Title: mitochondrial processing peptidase (LOC_Os03g11410) in Oryza sativa

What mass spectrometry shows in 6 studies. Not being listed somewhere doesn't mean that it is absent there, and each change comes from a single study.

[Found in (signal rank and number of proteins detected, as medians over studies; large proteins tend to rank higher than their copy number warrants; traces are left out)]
• shoot  #100 of 4300 (1 study)
• shoot (Oryza sativa with Rhizoctonia solani)  #110 of 4300 (1 study)
• anther  #90 of 1700 (1 study)
• leaf (Oryza sativa with Magnaporthe oryzae)  #210 of 2300 (1 study)
• leaf  #310 of 2900 (3 studies, 290 to 350)
• seedling  #580 of 4200 (1 study)
• leaf (Oryza sativa with Schizotetranychus oryzae)  #350 of 510 (1 study)

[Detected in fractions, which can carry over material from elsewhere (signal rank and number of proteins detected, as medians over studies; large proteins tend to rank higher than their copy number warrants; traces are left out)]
• shoot, extracellular vesicles  #84 of 3900 (1 study)
• shoot, extracellular vesicles (Oryza sativa with Rhizoctonia solani)  #93 of 3300 (1 study)